Scara5 – Protein Scara5 in Rattus norvegicus [D4A213]

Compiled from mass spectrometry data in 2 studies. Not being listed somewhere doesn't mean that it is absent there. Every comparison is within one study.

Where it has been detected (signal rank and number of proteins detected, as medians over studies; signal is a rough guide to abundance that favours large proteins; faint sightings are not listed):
biotube graft: no. 680 of 1600 (1 study)

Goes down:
3 days of differentiation vs undifferentiated myoblasts [membrane-enriched fraction of rat L6 myoblast cell line differentiated into myotubes]: 2.2x (n=3)
7-day myotubes vs undifferentiated myoblasts [membrane-enriched fraction of rat L6 myoblast cell line differentiated into myotubes]: 1.4x (n=3)